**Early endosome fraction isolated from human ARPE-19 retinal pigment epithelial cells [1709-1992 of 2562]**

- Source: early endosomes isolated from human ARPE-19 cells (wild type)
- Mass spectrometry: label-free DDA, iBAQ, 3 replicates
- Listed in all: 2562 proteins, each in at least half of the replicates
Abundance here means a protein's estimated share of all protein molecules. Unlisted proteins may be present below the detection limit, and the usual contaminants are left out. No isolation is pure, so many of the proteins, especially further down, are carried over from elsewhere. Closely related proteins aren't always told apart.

1709. RAB24 Ras-related protein Rab-24 — 17 ppm, known location: cytoplasm and cytosol
1710. MAP4K4 Mitogen-activated protein kinase kinase kinase kinase 4 — 17 ppm, known location: cytoplasm
1711. HGSNAT Heparan-alpha-glucosaminide N-acetyltransferase — 17 ppm, known location: lysosome
1712. TPST2 Protein-tyrosine sulfotransferase 2 — 17 ppm, known location: Golgi
1713. AGPAT3 1-acyl-sn-glycerol-3-phosphate acyltransferase gamma — 17 ppm, known location: endoplasmic reticulum and nucleus
1714. COMMD8 COMM domain-containing protein 8 — 17 ppm, known location: cytoplasm and nucleus
1715. APLP1 Amyloid beta precursor like protein 1 — 17 ppm, seen in 2 of 3, known location: cell membrane and cytoplasm
1716. TTC7B Tetratricopeptide repeat protein 7B — 17 ppm, known location: cytoplasm and cytosol
1717. MACROH2A1 Core histone macro-H2A.1 — 17 ppm, seen in 2 of 3, known location: nucleus and chromosome
1718. TVP23B/TVP23C Golgi apparatus membrane protein TVP23 homolog B — 17 ppm, known location: membrane
1719. PPP1R9B Neurabin-2 — 17 ppm, known location: cytoplasm and cytoskeleton
1720. PLXND1 Plexin-D1 — 17 ppm, known location: cell membrane and cell projection
1721. U2AF1 Splicing factor U2AF 35 kDa subunit — 17 ppm, seen in 2 of 3, known location: nucleus
1722. DHRS3 Short-chain dehydrogenase/reductase 3 — 17 ppm, known location: membrane
1723. BANF1 Barrier-to-autointegration factor — 17 ppm, seen in 2 of 3, known location: nucleus and chromosome
1724. RHOQ Rho-related GTP-binding protein RhoQ — 17 ppm, known location: cytoplasm and cell membrane
1725. MON1B Vacuolar fusion protein MON1 homolog B — 16 ppm
1726. SLC9B2 Sodium/hydrogen exchanger 9B2 — 16 ppm, known location: cell membrane and mitochondrion
1727. BORCS5 BLOC-1-related complex subunit 5 — 16 ppm, known location: lysosome
1728. TOMM40 Mitochondrial import receptor subunit TOM40 homolog — 16 ppm, seen in 2 of 3, known location: mitochondrion
1729. SLC5A6 Sodium-dependent multivitamin transporter — 16 ppm, known location: cell membrane and apical cell membrane
1730. DDAH2 Putative hydrolase DDAH2 — 16 ppm, known location: cytoplasm and mitochondrion
1731. VMP1 Vacuole membrane protein 1 — 16 ppm, known location: endoplasmic reticulum and cell membrane
1732. ODR4 Protein odr-4 homolog — 16 ppm, known location: membrane
1733. SEMA3C Semaphorin-3C — 16 ppm, known location: secreted
1734. TMEM175 Endosomal/lysosomal proton channel TMEM175 — 16 ppm, known location: endosome membrane and lysosome
1735. SLC66A2 Solute carrier family 66 member 2 — 16 ppm, seen in 2 of 3, known location: membrane
1736. RNF167 E3 ubiquitin-protein ligase RNF167 — 16 ppm, known location: lysosome and endosome membrane
1737. P4HA2 Prolyl 4-hydroxylase subunit alpha-2 — 16 ppm, known location: endoplasmic reticulum
1738. IFT80 Intraflagellar transport protein 80 homolog — 16 ppm, seen in 2 of 3, known location: cytoplasm and cytoskeleton
1739. YIPF1 Protein YIPF1 — 16 ppm, known location: Golgi and late endosome membrane
1740. TPP2 Tripeptidyl-peptidase 2 — 16 ppm, known location: cytoplasm and nucleus
1741. ERAP2 Endoplasmic reticulum aminopeptidase 2 — 16 ppm, known location: endoplasmic reticulum
1742. RFFL E3 ubiquitin-protein ligase rififylin — 16 ppm, known location: cytoplasm and cytosol
1743. ABCE1 ATP-binding cassette sub-family E member 1 — 16 ppm, known location: cytoplasm and mitochondrion
1744. EIF2S2 Eukaryotic translation initiation factor 2 subunit 2 — 16 ppm, known location: cytoplasm and cytosol
1745. FAR1 Fatty acyl-CoA reductase 1 — 16 ppm, known location: peroxisome
1746. LRRC8E Volume-regulated anion channel subunit LRRC8E — 16 ppm, known location: cell membrane and endoplasmic reticulum
1747. ARHGAP12 Rho GTPase-activating protein 12 — 16 ppm
1748. PIGG GPI ethanolamine phosphate transferase 2, catalytic subunit — 16 ppm, known location: endoplasmic reticulum
1749. BORCS8 BLOC-1-related complex subunit 8 — 16 ppm, seen in 2 of 3, known location: lysosome
1750. PHYH Phytanoyl-CoA dioxygenase, peroxisomal — 16 ppm, known location: peroxisome
1751. PSMA3 Proteasome subunit alpha type-3 — 16 ppm, seen in 2 of 3, known location: cytoplasm and nucleus
1752. VSIG10 V-set and immunoglobulin domain-containing protein 10 — 16 ppm, known location: membrane
1753. EPN1 Epsin-1 — 16 ppm, known location: cytoplasm and cell membrane
1754. AUP1 Lipid droplet-regulating VLDL assembly factor AUP1 — 16 ppm, known location: endoplasmic reticulum and lipid droplet
1755. CHIC2 Cysteine-rich hydrophobic domain-containing protein 2 — 16 ppm, seen in 2 of 3, known location: cell membrane and cytoplasmic vesicle
1756. EEPD1 Endonuclease/exonuclease/phosphatase family domain-containing protein 1 — 16 ppm
1757. RASSF8 Ras association domain-containing protein 8 — 16 ppm, seen in 2 of 3
1758. PLEKHA6 Pleckstrin homology domain-containing family A member 6 — 16 ppm
1759. SLC16A4 Monocarboxylate transporter 5 — 16 ppm, known location: cell membrane
1760. GPX4 Phospholipid hydroperoxide glutathione peroxidase GPX4 — 15 ppm, known location: mitochondrion and cytoplasm
1761. ZNF492/ZNF98/ZNF253 Zinc finger protein 492 — 15 ppm, known location: nucleus
1762. NRSN2 Neurensin-2 — 15 ppm, seen in 2 of 3, known location: membrane
1763. EWSR1 RNA-binding protein EWS — 15 ppm, known location: nucleus and cytoplasm
1764. HINT1 Adenosine 5'-monophosphoramidase HINT1 — 15 ppm, seen in 2 of 3, known location: cytoplasm and nucleus
1765. PPP3CA/PPP3CB Protein phosphatase 3 catalytic subunit alpha — 15 ppm, known location: cytoplasm and cell membrane
1766. CLSTN1 Calsyntenin-1 — 15 ppm, known location: postsynaptic cell membrane and endoplasmic reticulum
1767. SERINC3 Serine incorporator 3 — 15 ppm, known location: cell membrane and Golgi
1768. EPDR1 Mammalian ependymin-related protein 1 — 15 ppm, known location: lysosome and secreted
1769. SCD5 Stearoyl-CoA desaturase 5 — 15 ppm, known location: endoplasmic reticulum
1770. TRAPPC1 Trafficking protein particle complex subunit 1 — 15 ppm, seen in 2 of 3, known location: Golgi and endoplasmic reticulum
1771. KPNA4 Importin subunit alpha-3 — 15 ppm, seen in 2 of 3, known location: cytoplasm and nucleus
1772. EFNB3 Ephrin-B3 — 15 ppm, known location: membrane
1773. SLC44A5 Choline transporter-like protein 5 — 15 ppm, known location: cell membrane
1774. STX18 Syntaxin-18 — 15 ppm, known location: endoplasmic reticulum and Golgi
1775. PXMP2 Peroxisomal membrane protein 2 — 15 ppm, seen in 2 of 3, known location: peroxisome
1776. CSNK2A3/CSNK2A1 Casein kinase II subunit alpha 3 — 15 ppm
1777. UXS1 UDP-glucuronic acid decarboxylase 1 — 15 ppm, known location: Golgi
1778. SHISA4 Protein shisa-4 — 15 ppm, seen in 2 of 3, known location: membrane
1779. ACAT1 Acetyl-CoA acetyltransferase, mitochondrial — 15 ppm, known location: mitochondrion
1780. AKR1B1 Aldo-keto reductase family 1 member B1 — 15 ppm, known location: cytoplasm
1781. FN1 Fibronectin — 15 ppm, known location: secreted and extracellular space
1782. PTGES3 Prostaglandin E synthase 3 — 15 ppm, known location: cytoplasm
1783. PLBD2 Putative phospholipase B-like 2 — 15 ppm, known location: lysosome
1784. TMX4 Thioredoxin-related transmembrane protein 4 — 15 ppm, seen in 2 of 3, known location: nucleus and endoplasmic reticulum
1785. GIT1 ARF GTPase-activating protein GIT1 — 15 ppm, known location: cytoplasm and synapse
1786. UNC5B Netrin receptor UNC5B — 15 ppm, known location: cell membrane and membrane raft
1787. TGFBR3 Transforming growth factor beta receptor type 3 — 15 ppm, known location: cell membrane and secreted
1788. SLC27A1 Long-chain fatty acid transport protein 1 — 15 ppm, known location: cell membrane and endomembrane system
1789. SLC25A24 Mitochondrial adenyl nucleotide antiporter SLC25A24 — 15 ppm, known location: mitochondrion
1790. CHMP2B Charged multivesicular body protein 2b — 15 ppm, seen in 2 of 3, known location: cytoplasm and cytosol
1791. PLAAT3 Phospholipase A and acyltransferase 3 — 14 ppm, seen in 2 of 3, known location: cell membrane and cytoplasm
1792. GOLGA3 Golgin subfamily A member 3 — 14 ppm, known location: cytoplasm and Golgi
1793. CLCN6 H(+)/Cl(-) exchange transporter 6 — 14 ppm, known location: late endosome membrane
1794. PIGT GPI-anchor transamidase component PIGT — 14 ppm, known location: endoplasmic reticulum
1795. GNPAT Dihydroxyacetone phosphate acyltransferase — 14 ppm, known location: peroxisome
1796. VEPH1 Ventricular zone-expressed PH domain-containing protein homolog 1 — 14 ppm, known location: cell membrane
1797. LDLRAP1 Low density lipoprotein receptor adapter protein 1 — 14 ppm, known location: cytoplasm
1798. ADGRL2 Adhesion G protein-coupled receptor L2 — 14 ppm, known location: postsynaptic cell membrane
1799. PIK3C3 Phosphatidylinositol 3-kinase catalytic subunit type 3 — 14 ppm, known location: midbody and late endosome
1800. SHMT2 Serine hydroxymethyltransferase, mitochondrial — 14 ppm, known location: mitochondrion and cytoplasm
1801. CSNK2B Casein kinase II subunit beta — 14 ppm, known location: nucleus
1802. UQCRC1 Cytochrome b-c1 complex subunit 1, mitochondrial — 14 ppm, known location: mitochondrion
1803. PIK3C2A Phosphatidylinositol 4-phosphate 3-kinase C2 domain-containing subunit alpha — 14 ppm, known location: cell membrane and cytoplasmic vesicle
1804. PANX1 Pannexin-1 — 14 ppm, known location: cell membrane and endoplasmic reticulum
1805. GPAT4 Glycerol-3-phosphate acyltransferase 4 — 14 ppm, known location: endoplasmic reticulum
1806. MYO7A Unconventional myosin-VIIa — 14 ppm, known location: cytoplasm and cell cortex
1807. IL18 Interleukin-18 — 14 ppm, known location: cytoplasm and cytosol
1808. UGP2 UTP--glucose-1-phosphate uridylyltransferase — 14 ppm, known location: cytoplasm
1809. PLXNA1 Plexin-A1 — 14 ppm, known location: cell membrane
1810. MYZAP Myocardial zonula adherens protein — 14 ppm, known location: cytoplasm and cytoskeleton
1811. GRB2 Growth factor receptor-bound protein 2 — 14 ppm, known location: nucleus and cytoplasm
1812. ADSL Adenylosuccinate lyase — 14 ppm
1813. LRRC47 Leucine-rich repeat-containing protein 47 — 14 ppm
1814. OGFOD3 2-oxoglutarate and iron-dependent oxygenase domain-containing protein 3 — 14 ppm, known location: membrane
1815. SLC6A6 Sodium- and chloride-dependent taurine transporter — 14 ppm, known location: cell membrane
1816. ECH1 Delta(3,5)-Delta(2,4)-dienoyl-CoA isomerase, mitochondrial — 14 ppm, known location: mitochondrion and peroxisome
1817. PLCD1 1-phosphatidylinositol 4,5-bisphosphate phosphodiesterase delta-1 — 14 ppm
1818. FARSB Phenylalanine--tRNA ligase beta subunit — 14 ppm, known location: cytoplasm
1819. RBSN Rabenosyn-5 — 14 ppm, known location: cell membrane and early endosome membrane
1820. DENND10/DENND10P1 DENN domain-containing protein 10 — 14 ppm, known location: late endosome
1821. ALG1 Chitobiosyldiphosphodolichol beta-mannosyltransferase — 14 ppm, known location: endoplasmic reticulum
1822. MANSC1 MANSC domain-containing protein 1 — 14 ppm, known location: membrane
1823. LLGL2 LLGL scribble cell polarity complex component 2 — 13 ppm, known location: cytoplasm
1824. ERBB2 Receptor tyrosine-protein kinase erbB-2 — 13 ppm, known location: cell membrane and cell projection
1825. SIAE Sialate O-acetylesterase — 13 ppm, known location: lysosome and cytoplasm
1826. PRKAR2A cAMP-dependent protein kinase type II-alpha regulatory subunit — 13 ppm, known location: cytoplasm and cell membrane
1827. SSPN Sarcospan — 13 ppm, seen in 2 of 3, known location: cell membrane and sarcolemma
1828. PHLDA1 Pleckstrin homology-like domain family A member 1 — 13 ppm, known location: cytoplasm and cytoplasmic vesicle
1829. SUCLG2 Succinate--CoA ligase [GDP-forming] subunit beta, mitochondrial — 13 ppm, known location: mitochondrion
1830. TRAPPC12 Trafficking protein particle complex subunit 12 — 13 ppm, known location: endoplasmic reticulum and nucleus
1831. NAP1L4 Nucleosome assembly protein 1-like 4 — 13 ppm, known location: nucleus and cytoplasm
1832. AP3S1 AP-3 complex subunit sigma-1 — 13 ppm, seen in 2 of 3, known location: Golgi and cytoplasmic vesicle membrane
1833. TMT1A Thiol S-methyltransferase TMT1A — 13 ppm, known location: lipid droplet and endoplasmic reticulum
1834. ACAT2 Acetyl-CoA acetyltransferase, cytosolic — 13 ppm, known location: cytoplasm and cytosol
1835. MVP Major vault protein — 13 ppm, known location: cytoplasm and nucleus
1836. PRKAG1 5'-AMP-activated protein kinase subunit gamma-1 — 13 ppm
1837. SYNGR3 Synaptogyrin-3 — 13 ppm, known location: cytoplasmic vesicle and secretory vesicle
1838. PEX3 Peroxisomal biogenesis factor 3 — 13 ppm, known location: peroxisome
1839. ST13/ST13P5/ST13P4 Hsc70-interacting protein — 13 ppm, known location: cytoplasm
1840. ATP2B3 Plasma membrane calcium-transporting ATPase 3 — 13 ppm, known location: cell membrane and presynaptic cell membrane
1841. ANGPTL2 Angiopoietin-related protein 2 — 13 ppm, known location: secreted
1842. CBR1 Carbonyl reductase [NADPH] 1 — 13 ppm, known location: cytoplasm
1843. AGPAT1 1-acyl-sn-glycerol-3-phosphate acyltransferase alpha — 13 ppm, known location: endoplasmic reticulum
1844. UPP1 Uridine phosphorylase 1 — 13 ppm
1845. RHBDD3 Rhomboid domain-containing protein 3 — 13 ppm, known location: membrane
1846. TUSC3 Dolichyl-diphosphooligosaccharide--protein glycosyltransferase subunit TUSC3 — 13 ppm, known location: endoplasmic reticulum
1847. SEC13 Protein SEC13 homolog — 13 ppm, seen in 2 of 3, known location: cytoplasmic vesicle and copii-coated vesicle membrane
1848. REEP6 Receptor expression-enhancing protein 6 — 13 ppm, seen in 2 of 3, known location: endoplasmic reticulum and cytoplasmic vesicle
1849. PIGK GPI-anchor transamidase — 13 ppm, known location: endoplasmic reticulum
1850. EMC3 ER membrane protein complex subunit 3 — 13 ppm, known location: endoplasmic reticulum
1851. STOML2 Stomatin-like protein 2, mitochondrial — 13 ppm, seen in 2 of 3, known location: cell membrane and mitochondrion
1852. CPT1A Carnitine O-palmitoyltransferase 1, liver isoform — 13 ppm, known location: mitochondrion
1853. UBE2N/UBE2NL Ubiquitin-conjugating enzyme E2 N — 13 ppm, known location: nucleus and cytoplasm
1854. MLST8 Target of rapamycin complex subunit LST8 — 13 ppm, seen in 2 of 3, known location: lysosome and cytoplasm
1855. PSMA7 Proteasome subunit alpha type-7 — 13 ppm, known location: cytoplasm and nucleus
1856. LAMB1 Laminin subunit beta-1 — 13 ppm, known location: secreted and extracellular space
1857. EI24 Etoposide-induced protein 2.4 homolog — 12 ppm, known location: nucleus and cytoplasm
1858. ECM1 Extracellular matrix protein 1 — 12 ppm, known location: secreted and extracellular space
1859. SLC25A11 Mitochondrial 2-oxoglutarate/malate carrier protein — 12 ppm, seen in 2 of 3, known location: mitochondrion
1860. GARS1 Glycine--tRNA ligase — 12 ppm, known location: cytoplasm and cell projection
1861. ARPC5L Actin-related protein 2/3 complex subunit 5-like protein — 12 ppm, seen in 2 of 3, known location: cytoplasm and cytoskeleton
1862. SLC41A1 Solute carrier family 41 member 1 — 12 ppm, seen in 2 of 3, known location: cell membrane and basolateral cell membrane
1863. IFT140 Intraflagellar transport protein 140 homolog — 12 ppm, known location: cytoplasm and cytoskeleton
1864. FNDC3B Fibronectin type III domain-containing protein 3B — 12 ppm, known location: membrane
1865. UFC1 Ubiquitin-fold modifier-conjugating enzyme 1 — 12 ppm
1866. TOMM70 Mitochondrial import receptor subunit TOM70 — 12 ppm, known location: mitochondrion
1867. EFNB1 Ephrin-B1 — 12 ppm, known location: cell membrane and membrane raft
1868. PHLDB2 Pleckstrin homology-like domain family B member 2 — 12 ppm, known location: cytoplasm and cell cortex
1869. ABLIM1 Actin-binding LIM protein 1 — 12 ppm, known location: cytoplasm and cytoskeleton
1870. VPS11 Vacuolar protein sorting-associated protein 11 homolog — 12 ppm, known location: endosome and late endosome membrane
1871. NPDC1 Neural proliferation differentiation and control protein 1 — 12 ppm, known location: membrane
1872. QSOX1 Sulfhydryl oxidase 1 — 12 ppm, known location: Golgi and secreted
1873. ACOX3 Peroxisomal acyl-coenzyme A oxidase 3 — 12 ppm, known location: peroxisome
1874. JPH1 Junctophilin-1 — 12 ppm, seen in 2 of 3, known location: cell membrane and endoplasmic reticulum
1875. CELSR1 Cadherin EGF LAG seven-pass G-type receptor 1 — 12 ppm, known location: cell membrane
1876. BLVRB Flavin reductase (NADPH) — 12 ppm, known location: cytoplasm
1877. LEMD2 LEM domain-containing protein 2 — 12 ppm, known location: nucleus and cytoplasm
1878. EIPR1 EARP and GARP complex-interacting protein 1 — 12 ppm, known location: Golgi
1879. Q6ZSR9 Uncharacterized protein FLJ45252 — 12 ppm
1880. PRKCA Protein kinase C alpha type — 12 ppm, known location: cytoplasm and cell membrane
1881. SNX11 Sorting nexin-11 — 12 ppm, known location: cell membrane and endosome
1882. GPR89B/GPR89A Golgi pH regulator B — 12 ppm, known location: Golgi
1883. PCBP2/PCBP3 Poly(rC)-binding protein 2 — 12 ppm, known location: nucleus and cytoplasm
1884. STK26 Serine/threonine-protein kinase 26 — 12 ppm, seen in 2 of 3, known location: cytoplasm and Golgi
1885. ALG5 Dolichyl-phosphate beta-glucosyltransferase — 12 ppm, known location: endoplasmic reticulum
1886. GPAA1 GPI-anchor transamidase component GPAA1 — 12 ppm, known location: endoplasmic reticulum
1887. HNRNPH1 Heterogeneous nuclear ribonucleoprotein H — 12 ppm, known location: nucleus and nucleoplasm
1888. SLC22A5 Organic cation/carnitine transporter 2 — 12 ppm, known location: cell membrane and apical cell membrane
1889. TSPAN15 Tetraspanin-15 — 12 ppm, known location: cell membrane and late endosome membrane
1890. EFHD2 EF-hand domain-containing protein D2 — 12 ppm, seen in 2 of 3, known location: membrane raft
1891. RHEB GTP-binding protein Rheb — 12 ppm, known location: endomembrane system and lysosome
1892. NLGN4X/NLGN4Y Neuroligin-4, X-linked — 12 ppm, known location: cell membrane and postsynaptic density membrane
1893. LAMA4 Laminin subunit alpha-4 — 12 ppm, known location: secreted and extracellular space
1894. CS Citrate synthase, mitochondrial — 12 ppm, known location: mitochondrion
1895. CFL2 Cofilin-2 — 12 ppm, seen in 2 of 3, known location: nucleus and cytoplasm
1896. FAM219B Protein FAM219B — 12 ppm, seen in 2 of 3
1897. RRAGC Ras-related GTP-binding protein C — 12 ppm, seen in 2 of 3, known location: cytoplasm and nucleus
1898. PARK7 Parkinson disease protein 7 — 12 ppm, known location: cell membrane and cytoplasm
1899. BCL2L13 Bcl-2-like protein 13 — 12 ppm, known location: mitochondrion and nucleus
1900. XYLT2 Xylosyltransferase 2 — 12 ppm, known location: Golgi and secreted
1901. EEIG1 Early estrogen-induced gene 1 protein — 12 ppm, known location: nucleus and cytoplasm
1902. B3GALNT1 UDP-GalNAc:beta-1,3-N-acetylgalactosaminyltransferase 1 — 11 ppm, known location: Golgi
1903. DNAJB1 DnaJ homolog subfamily B member 1 — 11 ppm, seen in 2 of 3, known location: cytoplasm and nucleus
1904. EEF1E1 Eukaryotic translation elongation factor 1 epsilon-1 — 11 ppm, known location: cytoplasm and cytosol
1905. SNAPIN SNARE-associated protein Snapin — 11 ppm, known location: membrane and cytoplasm
1906. MEST Mesoderm-specific transcript homolog protein — 11 ppm, known location: endoplasmic reticulum
1907. BAIAP2L1 BAR/IMD domain-containing adapter protein 2-like 1 — 11 ppm, known location: cytoplasm and cytoskeleton
1908. TRAPPC13 Trafficking protein particle complex subunit 13 — 11 ppm, seen in 2 of 3
1909. TENM3 Teneurin-3 — 11 ppm, known location: cell membrane and cell projection
1910. SLC23A2 Solute carrier family 23 member 2 — 11 ppm, seen in 2 of 3, known location: cell membrane
1911. TMPO Lamina-associated polypeptide 2, isoforms beta/gamma — 11 ppm, seen in 2 of 3, known location: nucleus and cytoplasm
1912. TAOK3 Serine/threonine-protein kinase TAO3 — 11 ppm, known location: cytoplasm and cell membrane
1913. CCDC50 Coiled-coil domain-containing protein 50 — 11 ppm, known location: cytoplasm
1914. AP1G2 AP-1 complex subunit gamma-like 2 — 11 ppm, known location: Golgi and cytoplasmic vesicle membrane
1915. GLCE D-glucuronyl C5-epimerase — 11 ppm, known location: Golgi
1916. PDLIM5 PDZ and LIM domain protein 5 — 11 ppm, known location: postsynaptic density and presynapse
1917. SEC24A Protein transport protein Sec24A — 11 ppm, known location: cytoplasmic vesicle and copii-coated vesicle membrane
1918. PLS1 Plastin-1 — 11 ppm, known location: cytoplasm and cell projection
1919. SAR1A/SAR1B Small COPII coat GTPase SAR1A — 11 ppm, known location: endoplasmic reticulum and Golgi
1920. PRKACB/PRKACA cAMP-dependent protein kinase catalytic subunit beta — 11 ppm, known location: cytoplasm and cell membrane
1921. UNC45A Protein unc-45 homolog A — 11 ppm, known location: cytoplasm and perinuclear region
1922. ANP32B Acidic leucine-rich nuclear phosphoprotein 32 family member B — 11 ppm, known location: nucleus and cytoplasm
1923. EPHA4 Ephrin type-A receptor 4 — 11 ppm, known location: cell membrane and cell projection
1924. COL8A1 Collagen alpha-1(VIII) chain — 11 ppm, known location: secreted and extracellular space
1925. GSN Gelsolin — 11 ppm, known location: cytoplasm and cytoskeleton
1926. MFF Mitochondrial fission factor — 11 ppm, known location: mitochondrion and peroxisome
1927. NAGA Alpha-N-acetylgalactosaminidase — 11 ppm, known location: lysosome
1928. TMEM248 Transmembrane protein 248 — 11 ppm, known location: membrane
1929. ARF4 ADP-ribosylation factor 4 — 11 ppm, known location: Golgi and membrane
1930. CUL5 Cullin-5 — 11 ppm, known location: nucleus
1931. MARCHF5 E3 ubiquitin-protein ligase MARCHF5 — 11 ppm, known location: mitochondrion and endoplasmic reticulum
1932. RTCB RNA-splicing ligase RtcB homolog — 11 ppm, known location: nucleus and cytoplasm
1933. CRNN Cornulin — 11 ppm, seen in 2 of 3, known location: cytoplasm
1934. BRI3BP BRI3-binding protein — 11 ppm, seen in 2 of 3, known location: mitochondrion
1935. NIPAL4 Magnesium transporter NIPA4 — 11 ppm, known location: cell membrane
1936. KXD1 KxDL motif-containing protein 1 — 11 ppm, seen in 2 of 3, known location: lysosome
1937. SLC18B1 MFS-type transporter SLC18B1 — 11 ppm, known location: cytoplasmic vesicle and secretory vesicle membrane
1938. ADD1 Alpha-adducin — 10 ppm, known location: cytoplasm and cytoskeleton
1939. MTARC1 Mitochondrial amidoxime-reducing component 1 — 10 ppm, seen in 2 of 3, known location: mitochondrion and membrane
1940. RETREG3 Reticulophagy regulator 3 — 10 ppm, known location: endoplasmic reticulum
1941. CLSTN2 Calsyntenin-2 — 10 ppm, known location: postsynaptic cell membrane and endoplasmic reticulum
1942. TGFBRAP1 Transforming growth factor-beta receptor-associated protein 1 — 10 ppm, known location: cytoplasm and early endosome
1943. XPR1 Solute carrier family 53 member 1 — 10 ppm, known location: cell membrane
1944. TMEM268 Transmembrane protein 268 — 10 ppm, known location: cell membrane
1945. TRIM14 Tripartite motif-containing protein 14 — 10 ppm, seen in 2 of 3, known location: mitochondrion and cytoplasmic vesicle
1946. CAMLG Guided entry of tail-anchored proteins factor CAMLG — 10 ppm, known location: endoplasmic reticulum
1947. TM2D3 TM2 domain-containing protein 3 — 10 ppm, seen in 2 of 3, known location: membrane
1948. SLC12A9 Solute carrier family 12 member 9 — 10 ppm, known location: cell membrane and lysosome
1949. SLC37A4 Glucose-6-phosphate exchanger SLC37A4 — 10 ppm, seen in 2 of 3, known location: endoplasmic reticulum
1950. UBE2G2 Ubiquitin-conjugating enzyme E2 G2 — 10 ppm, seen in 2 of 3, known location: endoplasmic reticulum and lipid droplet
1951. DNAJA2 DnaJ homolog subfamily A member 2 — 10 ppm, known location: membrane
1952. LPCAT3 Lysophospholipid acyltransferase 5 — 10 ppm, known location: endoplasmic reticulum
1953. FMR1 Fragile X messenger ribonucleoprotein 1 — 10 ppm, known location: cytoplasm and cytoplasmic ribonucleoprotein granule
1954. ILF3 Interleukin enhancer-binding factor 3 — 10 ppm, known location: nucleus and nucleolus
1955. ST3GAL6 Type 2 lactosamine alpha-2,3-sialyltransferase — 10 ppm, seen in 2 of 3, known location: Golgi
1956. FASN Fatty acid synthase — 10 ppm, known location: cytoplasm and melanosome
1957. GAA Lysosomal alpha-glucosidase — 10 ppm, known location: lysosome
1958. BCL2L1 Bcl-2-like protein 1 — 10 ppm, seen in 2 of 3, known location: mitochondrion and cytoplasmic vesicle
1959. GNPDA1 Glucosamine-6-phosphate deaminase 1 — 10 ppm, known location: cytoplasm
1960. VPS16 Vacuolar protein sorting-associated protein 16 homolog — 10 ppm, known location: late endosome membrane and lysosome
1961. CNKSR2 Connector enhancer of kinase suppressor of ras 2 — 9.9 ppm, known location: cytoplasm and membrane
1962. USP5 Ubiquitin carboxyl-terminal hydrolase 5 — 9.9 ppm, seen in 2 of 3, known location: cytoplasm and stress granule
1963. BACE2 Beta-secretase 2 — 9.9 ppm, known location: cell membrane and Golgi
1964. MAGI1 Membrane-associated guanylate kinase, WW and PDZ domain-containing protein 1 — 9.9 ppm, known location: cell junction and tight junction
1965. HLA-E HLA class I histocompatibility antigen, alpha chain E — 9.9 ppm, known location: cell membrane and Golgi
1966. SLC25A6 ADP/ATP translocase 3 — 9.9 ppm, known location: mitochondrion and membrane
1967. SHMT1 Serine hydroxymethyltransferase, cytosolic — 9.8 ppm, known location: cytoplasm
1968. SFPQ Splicing factor, proline- and glutamine-rich — 9.8 ppm, known location: nucleus and cytoplasm
1969. SDF2L1 Stromal cell-derived factor 2-like protein 1 — 9.7 ppm, known location: endoplasmic reticulum
1970. HIP1R Huntingtin-interacting protein 1-related protein — 9.7 ppm, known location: cytoplasm and perinuclear region
1971. SERINC5 Serine incorporator 5 — 9.7 ppm, known location: cell membrane and cytoplasm
1972. YKT6 Synaptobrevin homolog YKT6 — 9.7 ppm, known location: cytoplasm and cytosol
1973. ERAP1 Endoplasmic reticulum aminopeptidase 1 — 9.6 ppm, known location: endoplasmic reticulum
1974. PIP5K1C Phosphatidylinositol 4-phosphate 5-kinase type-1 gamma — 9.6 ppm, known location: cell membrane and endomembrane system
1975. ENDOD1 Endonuclease domain-containing 1 protein — 9.5 ppm, known location: secreted
1976. HNRNPUL1 Heterogeneous nuclear ribonucleoprotein U-like protein 1 — 9.5 ppm, known location: nucleus
1977. VPS33B Vacuolar protein sorting-associated protein 33B — 9.5 ppm, known location: late endosome membrane and lysosome
1978. OSBPL1A Oxysterol-binding protein-related protein 1 — 9.4 ppm, known location: late endosome
1979. MTOR Serine/threonine-protein kinase mTOR — 9.4 ppm, known location: lysosome and endoplasmic reticulum
1980. UGDH UDP-glucose 6-dehydrogenase — 9.3 ppm
1981. SLC27A2 Long-chain fatty acid transport protein 2 — 9.3 ppm, known location: endoplasmic reticulum and peroxisome
1982. ELOB Elongin-B — 9.3 ppm, seen in 2 of 3, known location: nucleus
1983. MAP1B Microtubule-associated protein 1B — 9.3 ppm, known location: cytoplasm and cytoskeleton
1984. NDUFA4 Cytochrome c oxidase subunit NDUFA4 — 9.3 ppm, seen in 2 of 3, known location: mitochondrion
1985. CHMP3 Charged multivesicular body protein 3 — 9.2 ppm, seen in 2 of 3, known location: cytoplasm and cytosol
1986. BROX BRO1 domain-containing protein BROX — 9.2 ppm, seen in 2 of 3, known location: nucleus
1987. IGSF3 Immunoglobulin superfamily member 3 — 9.2 ppm, known location: membrane
1988. USP54 Ubiquitin carboxyl-terminal hydrolase 54 — 9.2 ppm
1989. RNMT mRNA cap guanine-N(7) methyltransferase — 9.2 ppm, known location: nucleus
1990. FUCA2 Plasma alpha-L-fucosidase — 9.1 ppm, known location: secreted
1991. TRAPPC10 Trafficking protein particle complex subunit 10 — 9.1 ppm, known location: Golgi
1992. WASF1 Actin-binding protein WASF1 — 9.1 ppm, known location: cytoplasm and cytoskeleton